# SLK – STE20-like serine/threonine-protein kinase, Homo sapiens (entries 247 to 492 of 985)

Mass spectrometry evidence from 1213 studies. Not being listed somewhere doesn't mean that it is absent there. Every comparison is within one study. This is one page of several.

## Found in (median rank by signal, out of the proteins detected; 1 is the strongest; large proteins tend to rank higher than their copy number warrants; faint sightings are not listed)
SD-1 cells — #1300 of 5700 (1 study)
lung endothelial cells — #1600 of 8500 (1 study)
CD4+ CAR-T cells — #1200 of 5100 (1 study)
SK-HEP-1 cells — #1100 of 3600 (1 study)
MAST109 cells — #1600 of 8700 (1 study)
143B cells — #1200 of 4500 (1 study)
ocular surface — #700 of 1600 (1 study)
platelets — #1000 of 3300 (6 studies, 440 to 2100)
LX-2 cells — #1500 of 7300 (2 studies, 920 to 2100)
ERα-CALUX cells — #1200 of 4700 (1 study)
Mono-Mac-6 cells — #1400 of 6000 (1 study)
limbal epithelial stem cells — #1100 of 4100 (1 study)
GAMG cells — #1500 of 7000 (2 studies, 1300 to 1700)
Ewing sarcoma cells — #1500 of 7300 (1 study)
HCA2 fibroblasts — #790 of 2000 (1 study)
KG-1 cells — #1400 of 6000 (1 study)
OCI cells — #960 of 2900 (1 study)
brain endothelial cells — #1700 of 8500 (1 study)
Panc-1 cells — #1400 of 6200 (6 studies, 370 to 2000)
HEK293T cells — #1300 of 5400 (43 studies, middle half 710 to 1700)
UT-7 cells — #1400 of 5900 (1 study)
BT12 cells — #880 of 2400 (1 study)
A375 cells — #1400 of 5800 (15 studies, middle half 1100 to 1800)
HUVEC — #1400 of 6300 (6 studies, 1100 to 2000)
Tig120 fibroblasts — #1100 of 3500 (1 study)
kidney endothelial cells — #1700 of 8500 (1 study)
RD cells — #1600 of 7700 (2 studies, 1200 to 2000)
LUHMES cells — #1200 of 4700 (2 studies, 1100 to 1400)
stratum corneum — #1100 of 3500 (1 study)
SNU-387 cells — #1400 of 6300 (2 studies, 1100 to 1800)
temporal artery — #1200 of 4200 (1 study)
MKN cells — #860 of 2200 (1 study)
AGS cells — #1300 of 5300 (3 studies, 1200 to 2400)
reticulocytes — #620 of 1200 (1 study)
HEK293 cells — #1400 of 5900 (48 studies, middle half 990 to 1800)
lung — #1100 of 3400 (7 studies, 710 to 1900)
skin fibroblasts — #1200 of 4100 (9 studies, middle half 780 to 1500)
breast tumor — #1200 of 4500 (4 studies, 770 to 2100)
mural thrombus — #770 of 1700 (1 study)
Huh1 cells — #1400 of 5900 (2 studies, 740 to 2100)
SK-N-SH cells (Homo sapiens with Severe acute respiratory syndrome coronavirus 2) — #1300 of 4600 (1 study)
cholangiocytes — #1600 of 7500 (1 study)
ARPE-19 cells — #1500 of 6600 (2 studies, 580 to 2400)
SEM cells — #1700 of 8100 (1 study)
iPSC-derived cortical neurons — #1400 of 5500 (2 studies, 670 to 2100)
esophagus — #980 of 2800 (6 studies, 340 to 1300)
dental pulp stem cells — #1200 of 4400 (1 study)
HEL92.1.7 cells — #1400 of 5800 (1 study)
Expi293F cells — #1100 of 3400 (1 study)
RD cells (Homo sapiens with Enterovirus A71) — #960 of 2600 (1 study)
hippocampal graft (Homo sapiens with Mus musculus) — #1700 of 7600 (1 study)
mature monocyte-derived dendritic cells (Homo sapiens with human herpesvirus 2) — #1200 of 3800 (1 study)
LS174T cells — #1300 of 4700 (2 studies, 1300 to 1400)
melanoma — #1600 of 7300 (3 studies, 1400 to 2900)
HPDE cells — #970 of 2500 (1 study)
skin organoid epidermis — #1600 of 7100 (1 study)
MM6 cells — #1500 of 5900 (1 study)
BxPC-3 cells — #940 of 2400 (1 study)
heart left ventricle — #1300 of 4300 (4 studies, 580 to 2400)
PL-21 cells — #1500 of 5700 (1 study)
HEK293T cells (Homo sapiens with Human immunodeficiency virus 2) — #560 of 820 (1 study)
HGEK-16 gingival keratinocytes (Homo sapiens with Aggregatibacter aphrophilus with Aggregatibacter actinomycetemcomitans) — #1100 of 3300 (1 study)
left ventricle myocardium — #1000 of 2700 (1 study)
urine — #900 of 2100 (2 studies, 500 to 1300)
SW480 cells — #1600 of 6700 (8 studies, middle half 1500 to 2800)
HFF-1 cells — #1400 of 5400 (3 studies, 1200 to 1700)
cancer-associated fibroblasts — #1600 of 6700 (2 studies, 1400 to 1800)
prostate cancer organoids — #1700 of 7100 (1 study)
Huh7 cells (Homo sapiens with SARS coronavirus) — #1600 of 6500 (1 study)
BT-20 cells — #1800 of 8100 (1 study)
premotor cortex — #1200 of 3700 (1 study)
nasal secretions — #730 of 1400 (1 study)
low-grade serous ovarian carcinoma cell lines — #1500 of 5500 (1 study)
CFPAC-1 cells — #920 of 2200 (2 studies, 800 to 1000)
ECRF24 cells — #1100 of 3300 (1 study)
brain microvascular endothelial cells — #1400 of 4900 (5 studies, 1300 to 1700)
HGEK-16 gingival keratinocytes (Homo sapiens with Aggregatibacter actinomycetemcomitans) — #1100 of 3300 (1 study)
SIG-M5 cells — #1500 of 5800 (1 study)
LM3 cells — #1400 of 5300 (1 study)
dermal fibroblasts — #1500 of 5700 (9 studies, middle half 1200 to 1600)
induced neurons — #1600 of 6700 (4 studies, 460 to 2100)
A549 cells (Homo sapiens with Human adenovirus C serotype 5) — #1500 of 5600 (1 study)
RPE1 cells — #1200 of 3800 (4 studies, 1100 to 1800)
pancreatic islets — #1400 of 4700 (3 studies, 390 to 2300)
hepatocyte-like cells — #1100 of 3300 (1 study)
HPAF-II cells — #1000 of 2700 (3 studies, 930 to 1100)
A-498 cells — #1500 of 5300 (2 studies, 990 to 1900)
lung adenocarcinoma cells — #1700 of 7100 (2 studies, 1400 to 2000)
hepatic stellate cells — #1600 of 6400 (1 study)
Huh7 cells (Homo sapiens with Severe acute respiratory syndrome coronavirus 2) — #1600 of 5900 (2 studies, 1200 to 1900)
EGI-1 cells — #1500 of 5800 (1 study)
low-grade serous ovarian cancer cells — #1200 of 3400 (1 study)
pancreatic stroma — #1500 of 5300 (1 study)
substantia nigra — #1400 of 5000 (2 studies, 1000 to 1900)
intestinal organoid monolayers (Homo sapiens with microbial community) — #1600 of 6300 (1 study)
cardiac endothelial cells — #1900 of 8400 (1 study)
HGEK-16 gingival keratinocytes (Homo sapiens with Aggregatibacter aphrophilus) — #1200 of 3300 (1 study)
colorectal cancer organoids — #1600 of 6200 (3 studies, 730 to 2100)
alveolar type 2 epithelial cells — #1000 of 2600 (1 study)
Caco-2 cells — #1500 of 5200 (5 studies, 850 to 2700)
KGN cells — #1300 of 4100 (3 studies, 790 to 1400)
PANC-1 and stellate cell co-culture — #960 of 2200 (1 study)
HGEK-16 gingival keratinocytes — #1100 of 3100 (1 study)
NCI-H292 cells — #1600 of 6000 (1 study)
A1847 cells — #1400 of 4400 (1 study)
Caco-2 cells (Homo sapiens with Severe acute respiratory syndrome coronavirus 2) — #1500 of 5100 (4 studies, 770 to 3000)
T-REx-293 cells — #1700 of 7100 (2 studies, 1100 to 2400)
proximal tubular epithelial cells — #1700 of 6400 (1 study)
kidney cortex — #1400 of 4600 (2 studies, 800 to 2000)
HEK293T cells (Homo sapiens with Severe acute respiratory syndrome coronavirus 2) — #1500 of 5200 (1 study)
sputum — #920 of 1900 (2 studies, 880 to 960)
transplanted colon organoids — #1400 of 4700 (1 study)
U-87 MG cells — #1500 of 5200 (4 studies, 1200 to 2500)
glioblastoma cells — #1800 of 7200 (3 studies, 620 to 2800)
HFF-1 cells (Homo sapiens with Human betaherpesvirus 5) — #1500 of 5100 (1 study)
BT-474 cells — #1600 of 5800 (4 studies, 840 to 2700)
22Rv1 cells — #1500 of 5200 (7 studies, 680 to 2200)
SW620 cells — #1700 of 6700 (4 studies, 1000 to 3200)
liver endothelial cells — #2000 of 8400 (1 study)
VCaP cells — #1700 of 6300 (2 studies, 830 to 2500)
left atrium — #1600 of 5300 (1 study)
NUGC-4 cells — #1000 of 2300 (1 study)
HFF-1 cells (Homo sapiens with Monkeypox virus) — #1200 of 3000 (1 study)
T cells — #1400 of 4200 (6 studies, 960 to 1900)
MelJuSo cells — #1500 of 5000 (2 studies, 1300 to 1700)
breast — #1600 of 5900 (3 studies, 930 to 2300)
choroid plexus organoids — #1700 of 6300 (1 study)
head and neck squamous cell carcinoma tumor — #2100 of 9200 (1 study)
liver spheroids — #1700 of 5900 (1 study)
colon organoids — #1200 of 3300 (3 studies, 580 to 1500)
fibroblasts (Homo sapiens with Human betaherpesvirus 5) — #1800 of 6900 (1 study)
NUGC cells — #1000 of 2200 (1 study)
frontal lobe — #1200 of 3000 (1 study)
U251 cells — #1600 of 5400 (3 studies, 1200 to 2400)
HCT116 cells — #1600 of 5800 (27 studies, middle half 1400 to 1900)
bladder cancer cell lines — #1500 of 4900 (1 study)
DLD-1 cells — #1400 of 4200 (8 studies, middle half 1300 to 1800)
myoblasts (Homo sapiens with Zika virus) — #1200 of 3300 (1 study)
Calu-3 cells (Homo sapiens with Severe acute respiratory syndrome coronavirus 2) — #1900 of 7400 (3 studies, 450 to 2400)
RS4;11 cells — #1700 of 5800 (1 study)
telencephalic organoids — #1700 of 5900 (1 study)
MNT-1 cells — #1700 of 5800 (2 studies, 1000 to 2300)
CHP-212 cells — #960 of 1900 (1 study)
intermediate monocytes — #1400 of 4100 (1 study)
SU-DIPGXIII cells — #1100 of 2600 (1 study)
stem cell-derived cerebral organoids — #1700 of 5600 (1 study)
Jurkat cells — #1800 of 6200 (17 studies, middle half 1300 to 2400)
Huh7 cells — #1900 of 7400 (9 studies, middle half 1600 to 3000)
HSB-2 cells — #1300 of 3300 (1 study)
soleus muscle — #1500 of 4700 (2 studies, 900 to 2200)
SW1463 cells — #2100 of 8600 (1 study)
H4 neuroglioma cells — #1300 of 3500 (1 study)
U2OS cells — #1600 of 5400 (17 studies, middle half 1300 to 1900)
ileum — #1300 of 3500 (1 study)
SaOS-2 cells — #1600 of 5400 (2 studies, 1300 to 2000)
tumor pericytes — #1700 of 5600 (1 study)
coronary artery endothelial cells — #1400 of 3900 (4 studies, 690 to 1700)
tumor interstitial fluid — #1100 of 2200 (1 study)
ACHN cells — #1300 of 3400 (1 study)
Flp-In T-REx 293 cells — #2100 of 8300 (1 study)
occipital artery — #1500 of 4200 (1 study)
blood outgrowth endothelial cells — #2100 of 8300 (1 study)
Caki-1 cells — #1300 of 3400 (1 study)
DAOY cells — #1900 of 7000 (1 study)
oral squamous cell carcinoma — #1600 of 4600 (1 study)
trophectoderm-like cells — #2100 of 8600 (1 study)
H460 cells — #1900 of 6500 (1 study)
293T cells — #1700 of 5400 (2 studies, 1300 to 2000)
THP-1 cells — #1800 of 5900 (12 studies, middle half 1300 to 2200)
activated CD4+ T cells — #1400 of 3400 (1 study)
fibroblasts — #1900 of 6800 (5 studies, 290 to 2400)
SW48 cells — #1300 of 3400 (1 study)
hepatic progenitor cells — #1300 of 3400 (1 study)
THP-1 cells (Homo sapiens with Semliki Forest virus) — #1600 of 4900 (1 study)
microglia — #2000 of 7200 (1 study)
anterior lens capsule — #1700 of 5500 (1 study)
epidermis — #1100 of 2100 (2 studies, 720 to 1400)
A549-ACE2 cells (Homo sapiens with Severe acute respiratory syndrome-related coronavirus) — #1800 of 5700 (1 study)
NCI-H2030 cells — #1800 of 5600 (2 studies, 1600 to 2000)
THP-1 macrophages — #1700 of 5500 (7 studies, 320 to 2900)
mature monocyte-derived dendritic cells — #1400 of 3800 (1 study)
MOLM-13 cells — #2000 of 7600 (2 studies, 1400 to 2700)
A431 cells — #2100 of 7900 (3 studies, 1900 to 3600)
iPSC-derived microglia — #1900 of 6500 (3 studies, 600 to 3800)
iPSC-derived cardiomyocytes — #1800 of 6000 (7 studies, 720 to 3200)
NCI-H838 cells — #1300 of 3100 (1 study)
mobilized peripheral blood CD34+ cells — #2200 of 8300 (1 study)
colorectal tumor — #1700 of 5100 (4 studies, 1600 to 2800)
ovarian tumor — #2000 of 7300 (3 studies, 1600 to 2800)
HT-29 cells — #2000 of 7100 (6 studies, 110 to 3800)
monocyte-derived mature dendritic cells (Homo sapiens with Human alphaherpesvirus 1) — #1500 of 3900 (1 study)
coronary artery smooth muscle cells — #1400 of 3600 (2 studies, 1200 to 1700)
bone marrow mesenchymal stromal cells — #1700 of 4800 (2 studies, 1300 to 2100)
K562 cells — #1900 of 6000 (22 studies, middle half 1100 to 2100)
left ventricle — #1700 of 5000 (5 studies, 1500 to 2600)
H1299 cells — #2100 of 7300 (3 studies, 920 to 2400)
iPSC-derived macrophages — #1600 of 4500 (4 studies, 1300 to 3000)
brain organoids (Homo sapiens with Oropouche virus) — #1700 of 5200 (1 study)
mitral valve — #1300 of 3000 (1 study)
myoblasts — #1300 of 2700 (2 studies, 1200 to 1300)
pancreatic tumor epithelium — #1400 of 3200 (1 study)
cardiac organoids — #1800 of 5200 (2 studies, 1400 to 2100)
QBI-293 cells — #2000 of 7000 (1 study)
UM-UC-3 cells — #1600 of 4100 (2 studies, 1100 to 2100)
iPSC-derived cardiac cells — #2000 of 6800 (1 study)
monocyte-derived mature dendritic cells (Homo sapiens with Human alphaherpesvirus 2) — #1500 of 3900 (1 study)
SGBS preadipocytes — #1200 of 2600 (1 study)
HFE145 cells — #1200 of 2400 (1 study)
MCF-7 cells — #1800 of 5400 (25 studies, middle half 1000 to 2700)
memory T cells — #1800 of 5500 (1 study)
NCM460 cells — #900 of 1300 (1 study)
RMG-1 cells — #1200 of 2500 (1 study)
prostate cancer cells — #2300 of 8400 (2 studies, 2200 to 2300)
NCI-H23 cells — #1900 of 6100 (2 studies, 1400 to 2400)
N/TERT-1 keratinocytes — #2100 of 6900 (1 study)
olfactory mucosa — #1400 of 3300 (1 study)
induced regulatory T cells — #1500 of 3500 (1 study)
leukemic stem/progenitor cells — #2200 of 7800 (1 study)
lung microvascular endothelial cells — #1700 of 4600 (1 study)
KYSE-270 cells — #2300 of 8300 (1 study)
intervertebral disc — #940 of 1400 (1 study)
frontal cortex — #1600 of 4100 (3 studies, 1300 to 2800)
myotubes — #1500 of 3500 (2 studies, 1200 to 1800)
umbilical vein endothelial cells — #1900 of 5600 (4 studies, 1500 to 3200)
pancreas — #1900 of 5400 (4 studies, 1100 to 2300)
NCI-H660 cells — #2500 of 9500 (1 study)
naive T cells — #1900 of 5400 (1 study)
HFE cells — #1000 of 1700 (1 study)
PC-3 cells — #2000 of 6400 (9 studies, middle half 1500 to 2600)
BLM cells — #2200 of 7700 (1 study)
urothelial tumoroids — #1600 of 3800 (1 study)
adrenal gland — #2100 of 6900 (2 studies, 1500 to 2800)
HPNE cells — #1800 of 4900 (1 study)
SiHa cells (Homo sapiens with Human papillomavirus type 16) — #1600 of 3900 (1 study)
middle temporal gyrus — #1500 of 3200 (1 study)
cerebral cortex — #1900 of 5500 (4 studies, 750 to 2200)
SH-SY5Y cells — #2200 of 7500 (13 studies, middle half 2000 to 2600)
ovarian carcinoma — #1700 of 4400 (1 study)
prostate tumor orthograft (Homo sapiens with Mus musculus) — #1400 of 3000 (1 study)
LOUCY cells — #1600 of 3600 (1 study)
subcutaneous adipose tissue — #1600 of 3900 (2 studies, 1100 to 2200)
iPSC-derived astrocytes — #2200 of 6800 (4 studies, 280 to 3600)
bronchoalveolar lavage fluid — #1500 of 3300 (2 studies, 1100 to 1900)
Hep3B2.1-7 cells — #2100 of 6600 (1 study)
ALL-SIL cells — #1500 of 3300 (1 study)
colon mucosa — #1600 of 3700 (4 studies, 1500 to 2000)